== ywhah, 14-3-3 protein eta in Danio rerio ==

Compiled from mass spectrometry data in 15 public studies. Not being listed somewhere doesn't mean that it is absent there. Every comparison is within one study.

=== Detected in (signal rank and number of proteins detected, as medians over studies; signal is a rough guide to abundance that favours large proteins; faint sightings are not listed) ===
larva: no. 81 of 1300 (1 study)
eye: no. 220 of 2700 (1 study)
tectum and habenula: no. 150 of 720 (1 study)
ventricle: no. 460 of 5000 (1 study)
atrium: no. 470 of 5300 (1 study)
medulla oblongata: no. 200 of 580 (1 study)
embryo: no. 330 of 1500 (3 studies, 240 to 610)
telencephalon: no. 250 of 700 (1 study)
heart atrium: no. 320 of 830 (1 study)
larval trunk: no. 940 of 5700 (1 study)
PAC2 cells: no. 1100 of 6400 (1 study)
sperm: no. 1200 of 4700 (1 study)
endothelial cells: no. 800 of 2000 (1 study)
liver: no. 1600 of 5200 (1 study)
heart: no. 800 of 1200 (1 study)

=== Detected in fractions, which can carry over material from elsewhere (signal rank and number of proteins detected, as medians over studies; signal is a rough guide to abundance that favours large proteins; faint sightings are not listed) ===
lens, nucleus: no. 190 of 1500 (1 study)
lens, cortex: no. 220 of 1600 (1 study)